## Exoc8 (Exocyst complex component 8) in Mus musculus

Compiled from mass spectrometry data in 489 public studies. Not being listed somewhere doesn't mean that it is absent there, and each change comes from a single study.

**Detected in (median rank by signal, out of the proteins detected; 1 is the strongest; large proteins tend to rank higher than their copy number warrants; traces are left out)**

  liver sinusoidal endothelial cells | no. 680 of 6500 (1 study)
  Hoxb8-derived neutrophils | no. 580 of 3900 (1 study)
  liver endothelial cells | no. 670 of 4100 (1 study)
  Hoxb8 progenitor cells | no. 800 of 4800 (1 study)
  bone marrow neutrophils | no. 860 of 4200 (1 study)
  prefrontal cortex | no. 1000 of 5600 (4 studies, 570 to 1600)
  thalamus | no. 1300 of 8800 (1 study)
  lung adenocarcinoma cells | no. 1100 of 5500 (1 study)
  naive CD4+ T cells | no. 1000 of 4500 (1 study)
  cortical neurons (Mus musculus with West Nile virus) | no. 1100 of 4800 (1 study)
  MH22a cells | no. 1300 of 6300 (1 study)
  ML-1 cells | no. 1400 of 7000 (1 study)
  cardiac endothelial cells | no. 800 of 2100 (1 study)
  B16-F10 cells | no. 1500 of 7400 (1 study)
  primary neurons | no. 1700 of 9200 (1 study)
  nucleus pulposus | no. 1200 of 4300 (1 study)
  cortex | no. 1400 of 5400 (2 studies, 1300 to 1400)
  hippocampal neurons | no. 1600 of 7300 (2 studies, 1500 to 1700)
  Th17 cells | no. 1500 of 6000 (1 study)
  forebrain | no. 1700 of 7600 (1 study)
  heart left ventricle | no. 1400 of 5000 (3 studies, 670 to 2400)
  glomeruli | no. 2000 of 9700 (1 study)
  neural stem cells | no. 1600 of 6000 (2 studies, 380 to 2700)
  nucleus accumbens | no. 1500 of 5400 (1 study)
  cortical neurons | no. 1500 of 5200 (8 studies, middle half 1300 to 1800)
  induced regulatory T cells | no. 1300 of 3800 (1 study)
  cortical astrocytes | no. 1700 of 6500 (1 study)
  E0771 cells | no. 1700 of 6000 (1 study)
  striatum | no. 1700 of 5700 (7 studies, 1100 to 2100)
  kidney (Mus musculus with Mouse kidney parvovirus) | no. 1000 of 2100 (1 study)
  lymph node T cells | no. 1800 of 7000 (1 study)
  glomerular endothelial cells | no. 1400 of 4000 (1 study)
  midbrain | no. 1600 of 5100 (1 study)
  hippocampal graft (Homo sapiens with Mus musculus) | no. 2000 of 7600 (1 study)
  reticulocytes | no. 1000 of 2000 (1 study)
  kidney glomerulus | no. 2100 of 8800 (1 study)
  cerebral cortex | no. 1600 of 4800 (14 studies, middle half 1400 to 2200)
  diaphragm | no. 1800 of 6100 (1 study)
  podocytes | no. 1700 of 5500 (2 studies, 1600 to 1900)
  hippocampus | no. 1600 of 4400 (38 studies, middle half 1300 to 1800)
  bone marrow-derived macrophages | no. 1900 of 6100 (9 studies, middle half 1200 to 2400)
  blood myeloid cells | no. 1800 of 6000 (1 study)
  NSC-34 cells | no. 1900 of 6300 (1 study)
  brain | no. 1700 of 5000 (42 studies, middle half 1300 to 1900)
  frontal cortex | no. 1800 of 5400 (2 studies, 1700 to 1900)
  olfactory bulb | no. 1500 of 3600 (3 studies, 1200 to 2100)
  thoracic aorta | no. 2200 of 7900 (1 study)
  cultured hippocampal neurons | no. 1600 of 4400 (1 study)
  lung fibroblasts | no. 2100 of 7100 (1 study)
  fibroblasts | no. 2300 of 7900 (1 study)
  B16 cells | no. 1900 of 5600 (1 study)
  iKras PDAC cells | no. 1800 of 5100 (1 study)
  subcutaneous adipose tissue | no. 2400 of 8700 (1 study)
  pancreatic islets | no. 2200 of 7200 (4 studies, 1700 to 2800)
  cerebral microvessels | no. 1300 of 2300 (1 study)
  visceral adipose tissue | no. 2500 of 8700 (1 study)
  gastric epithelial cells | no. 1700 of 4400 (1 study)
  corpus callosum | no. 1900 of 5100 (2 studies, 1500 to 2300)
  pancreas | no. 2300 of 7400 (2 studies, 1400 to 3200)
  N9 microglia | no. 2100 of 6300 (1 study)
  peritoneal macrophages | no. 2200 of 6800 (1 study)
  Th2 cells | no. 2300 of 7200 (2 studies, 1500 to 3100)
  preosteoclasts | no. 2000 of 5600 (1 study)
  dentate gyrus | no. 1700 of 3800 (2 studies)
  spinal cord stem cell cultures | no. 2000 of 4900 (1 study)
  testis | no. 2400 of 7200 (5 studies, 1500 to 4500)
  brain endothelial cells | no. 1900 of 4300 (5 studies, 1300 to 2700)
  muscle | no. 1700 of 3500 (1 study)
  MutuDC cells | no. 2300 of 6400 (1 study)
  alveolar macrophages | no. 1800 of 4000 (1 study)
  microglia | no. 2300 of 6100 (8 studies, middle half 2100 to 3100)
  cultured microglia | no. 2500 of 7000 (1 study)
  colon epithelium (Mus musculus with Citrobacter rodentium) | no. 2300 of 6300 (1 study)
  lung | no. 2300 of 6000 (16 studies, middle half 1700 to 2700)
  neocortex | no. 2100 of 5100 (1 study)
  immortalized bone marrow-derived macrophages | no. 2000 of 4400 (5 studies, 1600 to 3600)
  ventral tegmental area | no. 1700 of 3200 (1 study)
  RAW264.7 cells (Mus musculus with Streptococcus suis) | no. 1600 of 2800 (1 study)
  naive CD8+ T cells | no. 2100 of 4700 (2 studies, 1500 to 2700)
  spinal cord | no. 2200 of 5300 (2 studies)
  mast cells | no. 2500 of 6600 (1 study)
  lung tumor | no. 2200 of 5000 (2 studies, 2100 to 2300)
  gonadal white adipocytes | no. 2700 of 7600 (1 study)
  B cells | no. 2500 of 6800 (2 studies, 870 to 4200)
  mesangial cells | no. 1800 of 3500 (1 study)
  lung neutrophils | no. 2000 of 4000 (2 studies, 1900 to 2000)
  T cells | no. 2400 of 6100 (3 studies, 1400 to 2600)
  cardiomyocytes | no. 2400 of 5800 (2 studies, 1700 to 3000)
  circle of Willis | no. 2000 of 4000 (1 study)
  spinal cord macrophages | no. 2900 of 8400 (1 study)
  hypothalamus | no. 2500 of 6200 (6 studies, 1500 to 3500)
  embryonic cerebral cortex | no. 2500 of 6200 (2 studies, 2100 to 2800)
  T-cell blasts | no. 2000 of 4100 (1 study)
  peritoneal mast cells | no. 2200 of 4700 (1 study)
  distal colon | no. 2400 of 6000 (1 study)
  cortico-hippocampal neurons | no. 2000 of 3800 (1 study)
  colon epithelial cells | no. 2400 of 5800 (4 studies, 2000 to 3000)
  peritoneal exudate cells | no. 2200 of 4700 (1 study)
  glomerulus | no. 2300 of 5100 (4 studies, 1100 to 2400)
  spleen | no. 2700 of 7000 (10 studies, middle half 2400 to 2800)
  cerebellum | no. 2500 of 5700 (8 studies, middle half 2100 to 2700)
  bone marrow | no. 2600 of 6200 (3 studies, 760 to 3000)
  proximal colon | no. 2500 of 5900 (1 study)
  adipose tissue | no. 2600 of 6500 (1 study)
  retina | no. 2500 of 6100 (5 studies, 1900 to 4000)
  fetal liver HSPCs | no. 2000 of 3800 (1 study)
  femur | no. 2600 of 6200 (1 study)
  kidney | no. 2500 of 5800 (18 studies, middle half 2200 to 2900)
  macrophages | no. 2400 of 5500 (2 studies, 1900 to 3000)
  natural killer cells | no. 2200 of 4600 (2 studies, 2000 to 2500)
  kidney tubules | no. 2600 of 6100 (2 studies, 1700 to 3500)
  hepatocytes | no. 2800 of 7100 (2 studies, 1600 to 4100)
  bEnd.3 cells | no. 2400 of 5300 (2 studies, 2400 to 2500)
  medial prefrontal cortex | no. 1600 of 2400 (1 study)
  dorsal root ganglion | no. 3000 of 7900 (3 studies, 2700 to 3700)
  γδT17 cells | no. 2600 of 6100 (1 study)
  aortic root | no. 1700 of 2400 (1 study)
  blood progenitor cells | no. 3100 of 8300 (1 study)
  embryonic fibroblasts | no. 2800 of 6600 (16 studies, middle half 2500 to 3400)
  brainstem | no. 2400 of 5000 (2 studies, 2200 to 2700)
  tenocytes | no. 2700 of 6200 (1 study)
  sciatic nerve | no. 2800 of 6400 (5 studies, 1800 to 3600)
  bone marrow monocytes | no. 2200 of 4100 (1 study)
  stomach | no. 3100 of 7700 (3 studies, 2400 to 3400)
  ileum | no. 2700 of 6100 (1 study)
  right atrium | no. 2600 of 5500 (2 studies, 2400 to 2800)
  leukemia stem cells | no. 2800 of 6100 (2 studies, 1700 to 3800)
  blood basophils | no. 2200 of 3700 (1 study)
  colon | no. 3100 of 7500 (5 studies, 1300 to 4000)
  LM3 cells | no. 2700 of 5800 (1 study)
  round spermatids | no. 3000 of 7000 (1 study)
  Hoxb8-derived macrophages | no. 2600 of 5100 (2 studies, 2300 to 2800)
  pelvis | no. 2800 of 6100 (1 study)
  NIH-3T3 cells | no. 2800 of 6200 (4 studies, 1700 to 3600)
  cortical cultures | no. 2400 of 4200 (1 study)
  forebrain excitatory neurons | no. 2500 of 4700 (1 study)
  heart | no. 2400 of 4500 (17 studies, middle half 1900 to 3000)
  pericytes | no. 2600 of 5000 (1 study)
  Ba/F3 cells | no. 2700 of 5300 (2 studies, 2600 to 2800)
  brown adipose tissue | no. 2900 of 6000 (5 studies, 1600 to 3600)
  mixed forebrain culture | no. 2200 of 3300 (1 study)
  activated B cells | no. 3300 of 7800 (2 studies, 3100 to 3600)
  forearm bone | no. 3000 of 6400 (1 study)
  left atrium | no. 2700 of 5300 (2 studies, 2600 to 2900)
  paw skin | no. 3200 of 6900 (2 studies, 2900 to 3400)
  aorta | no. 2600 of 4600 (2 studies, 2400 to 2700)
  skin fibroblasts | no. 2800 of 5400 (1 study)
  alveolar type 2 cells | no. 2300 of 3700 (1 study)
  skeletal muscle | no. 2800 of 5200 (4 studies, 1800 to 4100)
  right ventricle | no. 2700 of 4900 (3 studies, 2400 to 3400)
  immortalized macrophages | no. 2300 of 3400 (2 studies, 1200 to 3300)
  soleus muscle | no. 2800 of 5000 (3 studies, 850 to 3000)
  Neuro-2a cells | no. 3300 of 7200 (2 studies, 2600 to 4000)
  cortical cultures (Mus musculus with Human alphaherpesvirus 1) | no. 2500 of 4100 (1 study)
  cytotoxic T cells | no. 3200 of 6700 (4 studies, 2700 to 3700)
  spleen B cells | no. 3000 of 5900 (2 studies, 2900 to 3100)
  thymus | no. 3500 of 7900 (2 studies, 2800 to 4200)
  Hepa 1-6 cells | no. 3100 of 6100 (2 studies, 1500 to 4700)
  small intestine | no. 3100 of 6000 (2 studies, 2900 to 3300)
  neural retina | no. 3200 of 6200 (2 studies, 3000 to 3400)
  embryo head | no. 3500 of 7400 (1 study)
  CD8+ T cells | no. 3300 of 6700 (11 studies, middle half 2500 to 3700)
  CGR8 cells | no. 3100 of 6000 (1 study)
  liver | no. 3100 of 5700 (42 studies, middle half 2400 to 3500)
  hepatoma cells | no. 3800 of 8600 (1 study)
  CD4+ T cells | no. 3400 of 7100 (7 studies, 1800 to 4200)
  astrocytes | no. 3400 of 6800 (2 studies, 3300 to 3400)
  tendon | no. 2400 of 3600 (1 study)
  C2C12 cells | no. 3200 of 6100 (2 studies)
  left ventricle | no. 2800 of 4900 (4 studies, 2400 to 3300)
  J774A.1 cells | no. 3100 of 5900 (1 study)
  epididymal white adipose tissue | no. 3200 of 6200 (3 studies, 2300 to 3300)
  activated CD4+ T cells | no. 2800 of 4600 (2 studies, 2500 to 3100)
  intestinal epithelial cells | no. 3500 of 7300 (1 study)
  AML cells | no. 3100 of 5600 (1 study)
  bone marrow inflammatory monocytes | no. 3400 of 6700 (1 study)
  inhibitory forebrain neurons | no. 2600 of 3800 (1 study)
  LLC cells | no. 3100 of 5500 (1 study)
  subcutaneous white adipose tissue | no. 3300 of 6100 (3 studies, 2000 to 3500)
  posterior presomitic mesoderm | no. 3600 of 7400 (1 study)
  embryonic stem cells | no. 3200 of 5500 (16 studies, middle half 2800 to 3300)
  pancreatic cancer organoids | no. 3100 of 5100 (1 study)
  ovary | no. 3600 of 6900 (2 studies, 3300 to 3800)
  hematopoietic progenitor cells | no. 3500 of 6600 (1 study)
  BMA3.1A7 cells | no. 3200 of 5500 (1 study)
  anterior presomitic mesoderm | no. 3800 of 7500 (1 study)
  somites | no. 3800 of 7500 (1 study)
  gonadal adipose tissue | no. 3500 of 6400 (1 study)
  embryo | no. 3300 of 5400 (2 studies, 3100 to 3400)
  spermatogonia | no. 3800 of 7300 (1 study)
  Paneth cells (Mus musculus with Salmonella enterica) | no. 3000 of 4600 (1 study)
  splenic red pulp macrophages | no. 3600 of 6400 (1 study)
  colon (Mus musculus with Citrobacter rodentium) | no. 3100 of 4700 (1 study)
  intestine | no. 4000 of 7800 (2 studies, 3600 to 4400)
  muscle stem cells | no. 3500 of 5900 (2 studies, 2600 to 4300)
  spermatocytes | no. 3800 of 7000 (1 study)
  RAW264.7 cells | no. 3400 of 5500 (2 studies)
  late 2-cell embryo | no. 3300 of 5200 (2 studies, 3300 to 3400)
  large intestine | no. 3900 of 7300 (1 study)
  mIMCD-3 cells | no. 3300 of 5100 (2 studies, 3000 to 3600)
  calvaria | no. 3100 of 4600 (1 study)
  cardiac outflow tract | no. 3700 of 6200 (1 study)
  calvarial osteoblasts | no. 3300 of 4800 (1 study)
  cancer-associated fibroblasts | no. 3600 of 5500 (1 study)
  BV-2 cells | no. 3800 of 6200 (3 studies, 3500 to 4100)
  pluripotent stem cells | no. 4100 of 7000 (1 study)
  IMG microglial cells | no. 4300 of 7700 (2 studies, 4200 to 4400)
  spinal cord neural stem cells | no. 3600 of 5400 (1 study)
  small cell lung cancer cells | no. 3700 of 5700 (1 study)
  head | no. 3800 of 5800 (1 study)
  mammary xenograft tumor (Homo sapiens with Mus musculus) | no. 4600 of 8300 (1 study)
  gastruloids | no. 3800 of 5500 (1 study)
  MIN6 cells | no. 4900 of 8300 (1 study)
  pancreatic cancer cells | no. 4500 of 7100 (1 study)

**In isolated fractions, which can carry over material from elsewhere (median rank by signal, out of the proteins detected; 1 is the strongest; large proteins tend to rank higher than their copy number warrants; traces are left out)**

  dermal microvascular endothelial cells, extracellular vesicles | no. 430 of 3300 (1 study)
  cerebral cortex, synaptic fraction | no. 340 of 1700 (1 study)
  cerebral cortex, synaptoneurosomes | no. 860 of 8600 (1 study)
  brain, synaptoneurosomes | no. 1100 of 4300 (1 study)
  hippocampus, synaptosomes | no. 1500 of 6400 (2 studies, 1100 to 1900)
  striatum, synaptosomes | no. 1600 of 7800 (1 study)
  gastrocnemius muscle, soluble fraction | no. 1200 of 4300 (1 study)
  cortical neuron neurites, neurites | no. 1300 of 4500 (1 study)
  cerebral cortex, synaptosomes | no. 1500 of 6400 (2 studies, 1100 to 1900)
  bone marrow, membranes | no. 2200 of 8900 (1 study)
  brain microvessels, microvascular fragments | no. 2300 of 9100 (1 study)

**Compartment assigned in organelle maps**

  plasma membrane (UniProt gives cytoplasm and perinuclear region) | E14TG2a cells
  cytoplasm | liver

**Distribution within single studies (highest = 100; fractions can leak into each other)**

  brain 100, kidney 60, liver 47
  cultured microglia 100, BV-2 cells 50, microglia 46
  brain 100, kidney 67, liver 47
  brain 100, spleen 80, lung 79, bone marrow 61, down to liver 32
  fractions of 4T1 cells: large extracellular vesicles 100, blebbisomes 81, 2800 g pellet 61, small extracellular vesicles 40

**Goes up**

  4F mini-oocytes (day 21) vs in vivo fully grown oocytes, in oocyte-like cells (mini-oocytes) induced in culture from mouse embryonic stem cells vs fully grown oocytes collected from ovaries of mice: 1.8× (n=3)
  8F mini-oocytes (day 21) vs in vivo fully grown oocytes, in oocyte-like cells (mini-oocytes) induced in culture from mouse embryonic stem cells vs fully grown oocytes collected from ovaries of mice: 1.9× (n=3)
  E15.5 vs E14, in neocortex lysate of CD-1 mice: 1.8× (n=3)

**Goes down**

  CRM12 C. rodentium-attached cells (6 dpi) vs uninfected, in EpCAM+ colonic epithelial cells sorted from distal colon of C57BL/6 mice: 1.3× (n=3)
  8 weeks high-fat diet vs 8 weeks regular chow, in epididymal visceral white adipose tissue of mice: 11× (n=5)
  4 weeks high-fat diet then 4 weeks chow vs 8 weeks regular chow, in epididymal visceral white adipose tissue of mice: 3.1× (n=5)
  RDEB vs wild type, 3-4 weeks old, in forepaws of mice: quantified only in WT 4 wk (n=3)
  APP NL-G-F knock-in vs wild type, 12 months old, in CD11b-positive microglia isolated from cerebrum of mice: 1.7× (n=3)

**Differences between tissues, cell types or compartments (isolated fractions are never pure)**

  brain capillary fraction vs whole brain lysate, in Mus musculus: 1.6× lower (n=4)
  kidney vs brain, in Mus musculus: 1.7× lower (n=2)
  kidney vs brain, in Mus musculus: 1.5× lower (n=2)
  kidney vs liver, ZT10, in Mus musculus nuclear extract: 1.9× higher (n=3)
  liver vs brain, in Mus musculus: 2.1× lower (n=2)
  lung vs liver, ZT10, in Mus musculus nuclear extract: 1.8× higher (n=3)
  mesangial cells vs endothelial cells, in Mus musculus: 1.7× lower (n=5)
  nucleus vs whole cell input, in mouse neural stem cells: 1.7× lower (n=4)
  nucleus vs cytosol, in mouse neural stem cells: 2× lower (n=4)
  pDC vs cDC1, in Mus musculus: 1.6× higher (n=4)
  podocytes vs endothelial cells, in Mus musculus: 1.7× lower (n=5)

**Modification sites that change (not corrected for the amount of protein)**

  S142 phosphorylation (Q6PGF7): pilocarpine-induced status epilepticus vs mock treatment, both 4 h after, diazepam given to both, in hippocampus of adult male C57BL/6N mice: 1.7× higher (n=4)
  S142 phosphorylation (Q6PGF7): pilocarpine-induced status epilepticus vs mock treatment, both 24 h after, diazepam given to both, in hippocampus of adult male C57BL/6N mice: 1.3× higher (n=4)
  S28 phosphorylation (Q6PGF7): enalapril and metoprolol vs saline, in sham-operated mice, in left ventricle tissue of adult mice: 1.8× lower (n=6)
  T144 phosphorylation (Q6PGF7): pilocarpine-induced status epilepticus vs mock treatment, both 4 h after, diazepam given to both, in hippocampus of adult male C57BL/6N mice: 1.6× higher (n=4)